**Proteins of whole germ-free Drosophila melanogaster recolonized with Acetobacter [1-477 of 1908]**

Germ-free fruit flies raised in sterile isolators were colonized with Acetobacter, an acetic acid bacterium that is a major member of the normal fly gut flora. Whole adult flies from this gnotobiotic line were analysed by label-free data-independent acquisition mass spectrometry.

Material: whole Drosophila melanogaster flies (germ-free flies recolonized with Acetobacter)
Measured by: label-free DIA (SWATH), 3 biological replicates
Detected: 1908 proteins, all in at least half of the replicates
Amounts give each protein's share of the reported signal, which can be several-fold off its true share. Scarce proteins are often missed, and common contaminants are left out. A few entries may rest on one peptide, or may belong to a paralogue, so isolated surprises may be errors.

Adh (Alcohol dehydrogenase): 6%; Mhc (Myosin heavy chain, muscle): 3.9%; sesB (ADP,ATP carrier protein): 3.5%; Act79B/Act57B/Act88F (Actin, larval muscle): 2.8%; Tm1 (Tropomyosin-1, isoforms 33/34): 2.7%; ATPsynbeta (ATP synthase subunit beta, mitochondrial): 2.5%; blw (ATP synthase subunit alpha, mitochondrial): 2%; Cs1 (Probable citrate synthase, mitochondrial): 1.7%; Argk1 (Arginine kinase 1): 1.6%.
SERCA (Calcium-transporting ATPase sarcoplasmic/endoplasmic reticulum type): 1.5%; RpS25 (Small ribosomal subunit protein eS25): 1.3%; Arp2 (Actin-related protein 2): 1.1%; Mlc2 (Myosin regulatory light chain 2): 1.1%; mAcon1 (Aconitate hydratase, mitochondrial): 1%; Mf (Mf5 protein): 1%; ATPsynF (Putative ATP synthase subunit f, mitochondrial): 0.99%; up (Troponin T, skeletal muscle): 0.97%; Scp1 (GH15296p): 0.96%.
ATPsyngamma (ATP synthase subunit gamma, mitochondrial): 0.94%; Glyp (Glycogen phosphorylase): 0.9%; Eno (Enolase): 0.89%; Gapdh1/Gapdh2 (Glyceraldehyde-3-phosphate dehydrogenase 1): 0.87%; Nplp2 (Neuropeptide-like 2): 0.84%; porin (Voltage-dependent anion-selective channel): 0.82%; alphaTub84B/alphaTub84D (Tubulin alpha-1 chain): 0.79%; eEF1alpha2/eEF1alpha1 (Elongation factor 1-alpha 2): 0.77%; UQCR-C2 (AT02348p): 0.77%.
kl-2 (Male fertility factor kl2): 0.73%; Gpdh1 (Glycerol-3-phosphate dehydrogenase [NAD(+)], cytoplasmic): 0.69%; Atpalpha (Sodium/potassium-transporting ATPase subunit alpha): 0.68%; Mpcp1 (Phosphate carrier protein, mitochondrial): 0.67%; Prm (Paramyosin, long form): 0.65%; ATPsynG (ATP synthase subunit): 0.6%; Act57B/Act88F (Actin-57B): 0.59%; Mlc1 (Myosin light chain alkali): 0.57%; UQCR-C1 (Mitochondrial-processing peptidase subunit beta): 0.54%.
Acp53Ea (Accessory gland protein Acp53Ea): 0.54%; fabp (FABP domain-containing protein): 0.51%; Tm2 (Tropomyosin-2): 0.47%; eIF3a (Eukaryotic translation initiation factor 3 subunit A): 0.46%; EbpII (Ejaculatory bulb-specific protein 2): 0.43%; Ar1 (Aldo-keto reductase 1B): 0.43%; Ald1 (Fructose-bisphosphate aldolase): 0.43%; Mdh2 (Malate dehydrogenase): 0.42%; beta-Spec (Spectrin beta chain): 0.4%.
Aldh (Aldedh domain-containing protein): 0.38%; COX6B (Cytochrome c oxidase subunit): 0.36%; Ubi-p63E/RpS27A/RpL40 (Polyubiquitin): 0.36%; GstS1 (Glutathione S-transferase S1): 0.36%; wupA (Troponin I): 0.35%; ATPsynB (ATP synthase subunit b, mitochondrial): 0.35%; COX4 (Cytochrome c oxidase subunit 4, isoform A): 0.35%; CG4951 (Uncharacterized protein CG4951): 0.31%, detected in 2 of 3; mt:CoII (Cytochrome c oxidase subunit 2): 0.31%.
RpLP2 (Large ribosomal subunit protein P2): 0.29%; Prx2540-1 (Thioredoxin domain-containing protein): 0.29%; Sh3beta (SH3 domain-binding glutamic acid-rich protein homolog): 0.29%; COX5A (Cytochrome c oxidase subunit 5A, mitochondrial): 0.29%; CCT1 (T-complex protein 1 subunit alpha): 0.28%; ND-42 (NADH dehydrogenase [ubiquinone] 1 alpha subcomplex subunit 10, mitochondrial): 0.27%; apolpp (Apolipophorins): 0.26%; Pdha (Pyruvate dehydrogenase E1 component subunit alpha): 0.26%; Khc (Kinesin heavy chain): 0.26%.
Dmel\CG5028 (Iso_dh domain-containing protein): 0.24%; UGP (UTP--glucose-1-phosphate uridylyltransferase): 0.24%; ND-20 (Oxidored_q6 domain-containing protein): 0.24%; ATPsynO (ATP synthase subunit O, mitochondrial): 0.24%; Idh3a (Probable isocitrate dehydrogenase [NAD] subunit alpha, mitochondrial): 0.24%; Actn (Alpha-actinin, sarcomeric): 0.24%; ND-49 (Complex I-49kD): 0.23%; anon-WO0118547.344 (Transket_pyr domain-containing protein): 0.23%; muc (Dihydrolipoyllysine-residue acetyltransferase): 0.23%.
Hsp68/Hsc70-4/Hsc70-1/… (Heat shock protein 68): 0.22%; Vha26 (V-type proton ATPase subunit E): 0.22%; Spn28F (SERPIN domain-containing protein): 0.22%; Acp26Aa (Accessory gland-specific peptide 26Aa): 0.22%; Pdi (Protein disulfide-isomerase): 0.22%; Pgk (Phosphoglycerate kinase): 0.21%; Idh (Isocitrate dehydrogenase): 0.21%; RpLP1 (Large ribosomal subunit protein P1): 0.21%; ND-75 (NADH-ubiquinone oxidoreductase 75 kDa subunit, mitochondrial): 0.2%.
FASN1 (3-oxoacyl-[acyl-carrier-protein] reductase): 0.2%; ATPsyndelta (ATP-synt_DE_N domain-containing protein): 0.2%; Men (Malic enzyme): 0.2%; Ak1 (Adenylate kinase 1): 0.19%; Cam (Calmodulin): 0.19%; Abcd3 (ATP-binding cassette sub-family D member 3): 0.19%; His3.3A/His3.3B/His3 (Histone H3.3A): 0.19%; Prx3 (Thioredoxin-dependent peroxide reductase, mitochondrial): 0.19%; Pyk (Pyruvate kinase): 0.19%.
Fum1 (Fumarate hydratase): 0.19%; Obp44a (Odorant-binding protein 44a, isoform A): 0.19%; His2B (Histone H2B): 0.18%; Dmel\CG15803 (Uncharacterized protein, isoform C): 0.18%; Cyt-c1 (Cytochrome c domain-containing protein): 0.18%; anon-WO02059370.13 (Carboxypeptidase): 0.18%; mu2 (PAX-interacting protein 1): 0.17%, detected in 2 of 3; Got2 (Aspartate aminotransferase): 0.17%; Vha68-1/Vha68-2 (V-type proton ATPase catalytic subunit A isoform 1): 0.17%.
eEF2 (Eukaryotic translation elongation factor 2): 0.17%; exu (Maternal protein exuperantia): 0.16%; Pgm1 (Phosphoglucomutase 1): 0.16%; shot (Short stop, isoform H): 0.16%; Rpn3 (Probable 26S proteasome non-ATPase regulatory subunit 3): 0.15%; Mpcp2 (Phosphate carrier protein, mitochondrial): 0.15%; Mdh1 (Malate dehydrogenase): 0.15%; roh (Reduction of Rh1, isoform A): 0.15%; Gs2 (Glutamine synthetase 2 cytoplasmic): 0.15%.
AP-1-2beta (AP complex subunit beta): 0.15%; Sod1 (Superoxide dismutase [Cu-Zn]): 0.15%; Fer2LCH (Ferritin): 0.15%; Pcd (Pterin-4-alpha-carbinolamine dehydratase): 0.15%; cype (COX6C domain-containing protein): 0.15%; Hsc70-4 (Heat shock 70 kDa protein cognate 4): 0.14%; fln (Flightin): 0.14%; ATPCL (ATP-citrate synthase): 0.14%; HspB8 (SHSP domain-containing protein): 0.14%.
Acp53C14b (ACP53C14B): 0.14%; SdhC (Succinate dehydrogenase cytochrome b560 subunit, mitochondrial): 0.14%; Tpi (Triosephosphate isomerase): 0.14%; PHGPx (Glutathione peroxidase): 0.14%; Cyt-c-p (Cytochrome c-2): 0.14%; Dmel\CG3609 (Trans-1,2-dihydrobenzene-1,2-diol dehydrogenase): 0.14%; ND-23 (NADH dehydrogenase (ubiquinone) 23 kDa subunit): 0.13%; Dmel\CG6409 (GH07049p): 0.13%; Hsp83 (Heat shock protein 83): 0.13%.
Paics (Bifunctional phosphoribosylaminoimidazole carboxylase/phosphoribosylaminoimidazole succinocarboxamide synthetase): 0.13%; Cyp4g1 (Cytochrome P450 4g1): 0.13%; Mlp60A (Muscle LIM protein 1): 0.13%; GstD1 (Glutathione S-transferase D1): 0.13%; betaTub85D/betaTub56D (Tubulin beta-2 chain): 0.13%; RpL8 (Large ribosomal subunit protein uL2): 0.13%; E3 (Dihydrolipoyl dehydrogenase): 0.13%; Mcad (Medium-chain specific acyl-CoA dehydrogenase, mitochondrial): 0.13%; Tps1 (Glyco_transf_20 domain-containing protein): 0.13%.
AnxB9 (Annexin B9): 0.13%; PCB (Pyruvate carboxylase): 0.13%; Gdh (Glutamate dehydrogenase, mitochondrial): 0.12%; Had1 (Beta hydroxy acid dehydrogenase 1, isoform A): 0.12%; Act88F (Actin, indirect flight muscle): 0.12%; Pgi (Glucose-6-phosphate isomerase): 0.12%; Arc42 (Short-chain specific acyl-CoA dehydrogenase, mitochondrial): 0.12%; Dmel\CG9297 (EHD_N domain-containing protein): 0.12%; eEF1alpha1 (Elongation factor 1-alpha 1): 0.12%.
ND-B17.2 (NADH dehydrogenase [ubiquinone] 1 alpha subcomplex subunit 12): 0.12%; ND-51 (NADH dehydrogenase [ubiquinone] flavoprotein 1, mitochondrial): 0.12%; Strn-Mlck (Stretchin-Mlck, isoform U): 0.12%; Cyp1 (Peptidyl-prolyl cis-trans isomerase): 0.12%; ATPsynCF6 (ATP synthase-coupling factor 6, mitochondrial): 0.12%; Idh3b (Iso_dh domain-containing protein): 0.11%; Gapdh2 (Glyceraldehyde-3-phosphate dehydrogenase 2): 0.11%; GstE9 (Glutathione S transferase E9): 0.11%; Tppl (Trehalose 6-phosphate phosphatase): 0.11%.
Dmel\CG7907 (80 kDa nuclear cap-binding protein): 0.11%; bor (ATPase family AAA domain-containing protein 3A homolog): 0.11%; Cat (Catalase): 0.11%; Wdr81 (GH12955p): 0.11%; Cpr (NADPH--cytochrome P450 reductase): 0.11%; Shmt (Serine hydroxymethyltransferase): 0.11%; ERp60 (Protein disulfide-isomerase): 0.11%; mt:Cyt-b (Cytochrome b): 0.11%; ETFB (Electron transfer flavoprotein subunit beta): 0.11%.
mt:CoI (Cytochrome c oxidase subunit 1): 0.11%; Dmel\CG11267 (10 kDa heat shock protein, mitochondrial): 0.11%; awd (Nucleoside diphosphate kinase): 0.11%; 14-3-3epsilon (14-3-3 protein epsilon): 0.11%; NP15.6 (Complex I-ESSS): 0.1%; Sodh-1 (PKS_ER domain-containing protein): 0.1%; TpnC41C (Troponin C, isoform 1): 0.1%; Sfp96F (Seminal fluid protein 96F): 0.1%; Past1 (AT21416p): 0.1%.
EbpIII (Ejaculatory bulb-specific protein 3): 0.1%; BEST:GH11240 (5-aminoimidazole-4-carboxamide ribonucleotide formyltransferase): 0.1%; Hsp26 (Heat shock protein 26): 0.1%, detected in 2 of 3; glob1 (GLOBIN domain-containing protein): 0.098%; Mgstl (Glutathione transferase): 0.095%; RpS9 (Small ribosomal subunit protein uS4): 0.094%; Dmel\CG8086 (Uncharacterized protein, isoform I): 0.094%; Pdhb (Pyruvate dehydrogenase E1 component subunit beta, mitochondrial): 0.094%; Sfp26Ad (HDC01001): 0.094%.
Prx5 (Peroxiredoxin-5): 0.092%; eEF5 (Eukaryotic translation initiation factor 5A): 0.091%; Gs1 (Glutamine synthetase 1, mitochondrial): 0.091%; Sec31 (WD_REPEATS_REGION domain-containing protein): 0.091%; Tsf1 (Transferrin): 0.09%; ND-B15 (Complex I-B15): 0.09%; RpLP0 (Large ribosomal subunit protein uL10): 0.089%; AspRS (Aspartate--tRNA ligase, cytoplasmic): 0.088%; Fkbp12 (Peptidyl-prolyl cis-trans isomerase Fkbp12): 0.088%.
Hsc70-3 (Endoplasmic reticulum chaperone BiP): 0.087%; Gat (Transporter): 0.087%; Acp36DE (Accessory gland protein Acp36DE): 0.087%; RpL21 (60S ribosomal protein L21): 0.087%; Sec61alpha (Plug_translocon domain-containing protein): 0.085%; SdhA (Succinate dehydrogenase [ubiquinone] flavoprotein subunit, mitochondrial): 0.085%; l(3)80Fj (Lethal (3) 80Fj, isoform A): 0.085%; pug (C-1-tetrahydrofolate synthase, cytoplasmic): 0.085%; Spn77Bb (SERPIN domain-containing protein): 0.084%.
RFeSP (Cytochrome b-c1 complex subunit Rieske, mitochondrial): 0.083%; Mp20 (Muscle-specific protein 20): 0.082%; alpha-KGDHC (Dihydrolipoyllysine-residue succinyltransferase component of 2-oxoglutarate dehydrogenase complex, mitochondrial): 0.081%; Prx2 (Peroxiredoxin 2): 0.081%; Cand1 (Cullin-associated NEDD8-dissociated protein 1): 0.08%; RpL9 (Large ribosomal subunit protein uL6): 0.08%; ND-PDSW (NADH dehydrogenase [ubiquinone] 1 beta subcomplex subunit 10): 0.08%; scu (3-hydroxyacyl-CoA dehydrogenase type-2): 0.08%; Dmel\CG5023 (Calponin-homology (CH) domain-containing protein): 0.08%.
regucalcin (SGL domain-containing protein): 0.079%; TpnC4 (FI07231p): 0.079%; CG45076/fau (Uncharacterized protein CG45076): 0.079%; RpS26 (Small ribosomal subunit protein eS26): 0.078%; RpS14a/RpS14b (Small ribosomal subunit protein uS11A): 0.078%; Cpr49Ae (Cuticular protein 49Ae): 0.077%; RpS15Aa (Small ribosomal subunit protein uS8A): 0.077%; Rack1 (Small ribosomal subunit protein RACK1): 0.076%; wal (Electron transfer flavoprotein subunit alpha): 0.076%.
Cbp53E (Calbindin-32): 0.076%; Nc73EF (Transket_pyr domain-containing protein): 0.076%; CG12138 (Elongation of very long chain fatty acids protein): 0.075%; zormin (Zormin, isoform J): 0.075%; sea (Citrate transport protein): 0.075%; ND-B14.5A (Complex I-B14.5a): 0.074%; Pglym78 (Phosphoglycerate mutase): 0.074%; Dmel\CG7409 (SHSP domain-containing protein): 0.074%; ND-MLRQ (GEO09626p1): 0.073%.
anon-WO0153538.36 (Acetyl-CoA deacylase): 0.073%; Acp (Abhydro_lipase domain-containing protein): 0.073%; CT18477 (GH08155p): 0.072%; Est-6 (Esterase-6): 0.072%; Anp32a (Acidic leucine-rich nuclear phosphoprotein 32 family member A): 0.071%; Obp99c (GEO07291p1): 0.07%; sls (Titin): 0.07%; CAP (CAP, isoform X): 0.07%; ATPsynD (ATP synthase subunit d, mitochondrial): 0.07%.
CG12562 (Aldose 1-epimerase): 0.07%; Mal-A1 (Maltase A1): 0.069%; RpL13 (Large ribosomal subunit protein eL13): 0.069%; Dmel\CG2767 (Aldo_ket_red domain-containing protein): 0.068%; CG17093 (Abhydro_lipase domain-containing protein): 0.067%; Dmel\CG7781 (Protein quiver): 0.067%; Rac1 (Ras-related protein Rac1): 0.066%; anon-WO0140519.58 (Fatty acyl-CoA reductase): 0.066%; Phgdh (GH03305p): 0.065%.
tsr (Cofilin/actin-depolymerizing factor homolog): 0.064%; UQCR-6.4 (GEO11443p1): 0.064%; His2Av (Histone H2A.v): 0.064%; ND-B17 (Complex I-B17): 0.064%; Mtpalpha (Enoyl-CoA hydratase): 0.064%; 14-3-3zeta (14-3-3 protein zeta): 0.064%; alphaCOP (Coatomer subunit alpha): 0.062%; Mitofilin (MICOS complex subunit Mic60): 0.061%; Obp56g (Odorant-binding protein 56g): 0.06%.
RpL31 (Large ribosomal subunit protein eL31): 0.06%; Acaa (HL08109p): 0.06%; ReepB (Receptor expression-enhancing protein): 0.06%; Irp-1B (Citrate hydro-lyase): 0.059%; RpS6 (Small ribosomal subunit protein eS6): 0.058%; bt (Bent, isoform F): 0.058%; Glys (Glycogen [starch] synthase): 0.057%; nrv3 (Nervana 3, isoform E): 0.057%; Acsl (Acyl-CoA synthetase long-chain, isoform J): 0.056%.
RpS3A (Small ribosomal subunit protein eS1): 0.056%; smt3 (Small ubiquitin-related modifier): 0.055%; Vps13 (Intermembrane lipid transfer protein Vps13): 0.055%; Dmel\CG1648 (Uncharacterized protein, isoform B): 0.055%; Ugt36D1 (UDP-glucuronosyltransferase): 0.055%; ACC (Acetyl-CoA carboxylase): 0.054%; UK114 (RutC family protein UK114): 0.054%; ScsbetaA (Succinate--CoA ligase): 0.054%; MSBP (Cytochrome b5 heme-binding domain-containing protein): 0.054%.
Dmel\CG5355 (Post-proline cleaving enzyme): 0.054%; Prosbeta2 (Proteasome subunit beta): 0.053%; Dmel\CG13887 (Endoplasmic reticulum transmembrane protein): 0.053%; Mst57Da (Accessory gland-specific peptide 57Da): 0.053%; spidey (RH59310p): 0.052%; cathD (Peptidase A1 domain-containing protein): 0.052%; l(2)01289 (Lethal (2) 01289, isoform F): 0.052%; Hex-C (Phosphotransferase): 0.052%; Act42A/Act5C (Actin-42A): 0.052%.
mEFTu1 (Elongation factor Tu): 0.052%; RpS3 (Small ribosomal subunit protein uS3): 0.052%; alt (Aluminum tubes, isoform G): 0.052%; BEST:GH22856 (4-alpha-glucanotransferase): 0.051%; EG:BACR7A4.14 (EG:BACR7A4.14 protein): 0.051%; ND-18 (NADH dehydrogenase [ubiquinone] iron-sulfur protein 4, mitochondrial): 0.051%; Spn38F (SERPIN domain-containing protein): 0.05%; UQCR-11 (Cytochrome b-c1 complex subunit 6): 0.05%; RpL11 (Large ribosomal subunit protein uL5): 0.05%.
Dmel\CG9512 (GMC_OxRdtase_N domain-containing protein): 0.05%; Vha68-2 (V-type proton ATPase catalytic subunit A isoform 2): 0.05%; tobi (RE74917p): 0.05%; ND-SGDH (Complex I-SGDH): 0.05%; RpL4 (Large ribosomal subunit protein uL4): 0.05%; FeCh (Ferrochelatase, mitochondrial): 0.049%; CG43101-RA (MIP29410p1): 0.049%; RpS13 (Small ribosomal subunit protein uS15): 0.049%; Noc3 (Nucleolar complex protein 3): 0.049%.
levy (Levy, isoform A): 0.049%; anon-62BCb (BcDNA.GH11112): 0.049%; SdhB (Succinate dehydrogenase [ubiquinone] iron-sulfur subunit, mitochondrial): 0.048%; Dmel\CG2852 (Peptidyl-prolyl cis-trans isomerase): 0.048%; Vha55 (V-type proton ATPase subunit B): 0.048%; RpL6 (60S ribosomal protein L6): 0.047%; Dmel\CG17097 (AB hydrolase-1 domain-containing protein): 0.047%; Gpo1 (Glycerol-3-phosphate dehydrogenase): 0.047%; eEF1delta (Probable elongation factor 1-delta): 0.047%.
CtsL1 (Cathepsin L1): 0.047%; LanA (Laminin subunit alpha): 0.047%; anon-SAGE:Wang-110 (Peptidase S1 domain-containing protein): 0.047%; RH61753p (MICOS complex subunit MIC10): 0.046%; ox (Cytochrome b-c1 complex subunit 9): 0.046%; RpL22 (Large ribosomal subunit protein eL22): 0.046%; RpS23 (Small ribosomal subunit protein uS12): 0.046%; COX7A (Cytochrome c oxidase subunit 7A, mitochondrial): 0.046%; Spn77Bc (SERPIN domain-containing protein): 0.045%.
Chd64 (Transgelin): 0.044%; Cnx99A (Calnexin 99A, isoform A): 0.044%; ND-30 (NADH dehydrogenase [ubiquinone] iron-sulfur protein 3, mitochondrial): 0.044%; Trx2 (Thioredoxin-2): 0.043%; Zasp52 (PDZ and LIM domain protein Zasp): 0.043%; Vha100-4 (V-type proton ATPase subunit a): 0.043%; Gp93 (Heat shock protein 83): 0.042%; Gart (Trifunctional purine biosynthetic protein adenosine-3): 0.042%; CaBP1 (Protein disulfide-isomerase A6 homolog): 0.042%.
ND-ASHI (NADH dehydrogenase [ubiquinone] 1 beta subcomplex subunit 8, mitochondrial): 0.042%; Prosalpha3 (Proteasome subunit alpha type-4): 0.042%; eIF4A (Eukaryotic initiation factor 4A): 0.042%; Hsc70-5 (Heat shock 70 kDa protein cognate 5): 0.041%; Vha100-2 (V-type proton ATPase subunit a): 0.041%; Vha14-1 (V-type proton ATPase subunit F 1): 0.041%; cg7461 (Very long-chain specific acyl-CoA dehydrogenase, mitochondrial): 0.04%; Arr2 (Phosrestin-1): 0.04%; kra (Protein krasavietz): 0.04%.
CG31684 (Lipase domain-containing protein): 0.04%; Acbp2 (Acyl-CoA-binding protein homolog): 0.04%; P32 (CG6459 protein): 0.04%; TpnC25D (GEO07854p1): 0.04%; Dmel\CG16898 (CHK domain-containing protein): 0.039%; Neb-cGP (Neb-cGP, isoform A): 0.039%; CG15347-RB (DUF753 domain-containing protein): 0.039%; ND-24 (NADH dehydrogenase (Ubiquinone) 24 kDa subunit, isoform A): 0.039%; RpL28 (Large ribosomal subunit protein eL28): 0.039%.
Phb2 (Prohibitin): 0.039%; Tsp42Ee (Tetraspanin): 0.039%; Kr-h2 (Krueppel homolog 2): 0.039%; ND-13B (NADH dehydrogenase (Ubiquinone) 13 kDa B subunit): 0.039%; mrva (MFS domain-containing protein): 0.038%; Zasp66 (PDZ domain-containing protein): 0.038%; Roe1 (GrpE protein homolog, mitochondrial): 0.038%; Jwa (PRA1 family protein): 0.038%; Dmel\CG13321 (RE03883p): 0.037%.
pAbp (Polyadenylate-binding protein): 0.037%; RpL18A (Large ribosomal subunit protein eL20): 0.037%; RpS16 (Small ribosomal subunit protein uS9): 0.037%; ND-B12 (Complex I-B12): 0.037%; Scsalpha1 (Succinate--CoA ligase [ADP/GDP-forming] subunit alpha, mitochondrial): 0.037%; COX7AL2 (Cytochrome c oxidase subunit 7A-like 2, isoform A): 0.037%; Calr (Calreticulin): 0.037%; betaCOP (Coatomer subunit beta): 0.036%; Dmel\CG1635 (LD44914p): 0.036%.
Pdh (Fat body protein 2): 0.036%; P5CDh1 (Multifunctional fusion protein): 0.036%; Nurf-38 (Inorganic pyrophosphatase): 0.036%; Jheh1 (Epoxide hydrolase): 0.036%; Hsp60C (60 kDa heat shock protein homolog 2, mitochondrial): 0.036%; futsch (Microtubule-associated protein futsch): 0.036%; Clc (Clathrin light chain): 0.036%; Gdi (Rab GDP dissociation inhibitor): 0.036%; Prat2 (Amidophosphoribosyltransferase): 0.036%.
RpL13A (Large ribosomal subunit protein uL13): 0.035%; Sfp79B (GEO11741p1): 0.035%; Hsp60A (Heat shock protein 60A): 0.035%; Obp56d (General odorant-binding protein 56d): 0.035%; Idgf2 (Chitinase-like protein Idgf2): 0.035%; PMCA (Calcium-transporting ATPase): 0.035%; bnb (Protein bangles and beads): 0.035%; Drp1 (Dynamin-1-like protein): 0.035%; Dmel\CG9331 (Glyoxylate reductase/hydroxypyruvate reductase): 0.034%.
Gbeta76C (Guanine nucleotide-binding protein subunit beta-2): 0.034%; Prosalpha6 (Proteasome subunit alpha type-1): 0.034%; Idgf6 (Imaginal disk growth factor 6): 0.034%; GRP170 (EG:25E8.1 protein): 0.034%; Dmel\CG2233 (GH20802p): 0.034%; RpS15 (40S ribosomal protein S15): 0.033%; RpS28b (Small ribosomal subunit protein eS28): 0.033%; Pfk (ATP-dependent 6-phosphofructokinase): 0.033%; RpS4 (Small ribosomal subunit protein eS4): 0.033%.
MED26 (Mediator of RNA polymerase II transcription subunit 26): 0.033%; Eaat1 (Amino acid transporter): 0.033%; RpL5 (Large ribosomal subunit protein uL18): 0.033%; Rpn7 (26S proteasome non-ATPase regulatory subunit 6): 0.033%; nrv2 (Sodium/potassium-transporting ATPase subunit beta-2): 0.033%; P5CS (Delta-1-pyrroline-5-carboxylate synthase): 0.032%; eEF1beta (Probable elongation factor 1-beta): 0.032%; LanB2 (Laminin subunit gamma-1): 0.032%; CT9987 (DUF1907 domain-containing protein): 0.032%.
Ssadh (Succinate-semialdehyde dehydrogenase): 0.032%; Bsg (Basigin, isoform G): 0.032%; CG32919 (Fatty acyl-CoA reductase): 0.032%; Trxr1 (Thioredoxin reductase 1, mitochondrial): 0.032%; EG:BACR37P7.8 (EG:BACR37P7.8 protein): 0.032%; Ccdc56 (Cytochrome c oxidase assembly factor 3, mitochondrial): 0.032%; RpL36A (IP17351p): 0.032%; ND-39 (Epimerase domain-containing protein): 0.032%; RpS8 (Small ribosomal subunit protein eS8): 0.032%.
Jon99Cii/Jon99Ciii (Serine protease 1): 0.032%; alpha-Spec (Spectrin alpha chain): 0.032%; Dup99B (Ductus ejaculatorius peptide 99B): 0.031%; Dmel\CG6726 (M20_dimer domain-containing protein): 0.031%; Dmel\CG17127 (Uncharacterized protein, isoform A): 0.031%; Dnah3 (Dynein, axonemal, heavy chain 3, isoform D): 0.031%; RpS7 (Small ribosomal subunit protein eS7): 0.031%; G6pd (Glucose-6-phosphate 1-dehydrogenase): 0.031%; Men-b (Malic enzyme): 0.031%.
Rho1 (Ras-like GTP-binding protein Rho1): 0.031%; Lmpt (Limpet, isoform K): 0.031%; VhaSFD (V-type proton ATPase subunit H): 0.031%; Scp2 (Calcium-binding protein): 0.03%; BG642312 (BG642312, isoform A): 0.03%; ogre (Innexin inx1): 0.03%; His4 (Histone H4): 0.03%; Rab5 (Ras-related protein Rab5): 0.03%; slgA (Proline dehydrogenase 1, mitochondrial): 0.03%.
Akap200 (A-kinase anchor protein 200): 0.03%; Lam (Lamin Dm0): 0.03%; anon-WO0140519.48 (10 kDa heat shock protein, mitochondrial): 0.029%; scpr-C (SCP domain-containing protein): 0.029%; Cndp2 (M20_dimer domain-containing protein): 0.029%; CK01296 (Signal sequence receptor subunit gamma): 0.029%; Mthfs (5-formyltetrahydrofolate cyclo-ligase): 0.029%; IM33 (BPTI/Kunitz inhibitor domain-containing protein): 0.029%; Pka-C1 (cAMP-dependent protein kinase catalytic subunit 1): 0.029%.
DppIII (Dipeptidyl peptidase 3): 0.029%; RpL7 (Large ribosomal subunit protein uL30): 0.028%; Dmel\CG30376 (AT13886p): 0.028%; RpL14 (Large ribosomal subunit protein eL14): 0.028%; Mlp84B (Muscle LIM protein Mlp84B): 0.028%; Sod2 (Superoxide dismutase [Mn], mitochondrial): 0.028%; Dmel\CG8993 (Thioredoxin domain-containing protein): 0.028%; Dmel\CG10527 (Farnesoic acid O-methyl transferase domain-containing protein): 0.028%; Karybeta3 (FI07923p): 0.028%.
Obsc (Protein Obscurin): 0.028%; Obp19d (General odorant-binding protein 19d): 0.028%; Galk (GH11113p): 0.028%; RpL12 (60S ribosomal protein L12): 0.028%; Desat1 (FA_desaturase domain-containing protein): 0.027%; Mtpbeta (acetyl-CoA C-acyltransferase): 0.027%; EndoA (Endophilin-A): 0.027%; Psat (Phosphoserine aminotransferase): 0.027%; Uba1 (Ubiquitin-activating enzyme E1): 0.027%.
Aldh-III (Aldedh domain-containing protein): 0.027%; LManVI (Alpha-mannosidase): 0.027%; Mppa (Mitochondrial-processing peptidase subunit alpha): 0.027%; lost (LD30155p): 0.027%; colt (Congested-like trachea protein): 0.027%; D2hgdh (FAD-binding PCMH-type domain-containing protein): 0.027%; Ppm1 (PPM-type phosphatase domain-containing protein): 0.027%; endos (Endosulfine, isoform A): 0.026%; Echs1 (Enoyl-CoA hydratase, short chain 1, isoform A): 0.026%.
TER94 (Transitional endoplasmic reticulum ATPase TER94): 0.026%; Dmel\CG3999 (Glycine cleavage system P protein): 0.026%; GstE12 (Glutathione S transferase E12, isoform A): 0.026%; RpL36 (Large ribosomal subunit protein eL36): 0.026%; Pisd (Phosphatidylserine decarboxylase proenzyme, mitochondrial): 0.026%; ND-13A (NADH dehydrogenase [ubiquinone] iron-sulfur protein 6, mitochondrial): 0.026%; nrv1 (Sodium/potassium-transporting ATPase subunit beta-1): 0.026%; Prosbeta5 (Proteasome subunit beta): 0.026%; su(r) (Dihydropyrimidine dehydrogenase): 0.025%.
Dmel\CG5946 (NADH-cytochrome b5 reductase): 0.025%; ArfGAP3 (Arf-GAP domain-containing protein): 0.025%; Irp-1A (Citrate hydro-lyase): 0.025%; eEF1gamma (Elongation factor 1-gamma): 0.025%; Dmel\CG16986 (4HBT domain-containing protein): 0.025%; Inx2 (Innexin inx2): 0.025%; Glt (Glutactin): 0.025%; Sc2 (Very-long-chain enoyl-CoA reductase): 0.025%; Got1 (Aspartate transaminase): 0.025%.

Muscle contractile proteins, ATP synthase subunits, the ADP/ATP carrier and alcohol dehydrogenase lead the list, typical of a whole adult fly. Accessory gland and ejaculatory bulb proteins (Acp53Ea, EbpII) together with the Y-linked kl-2 point to male flies.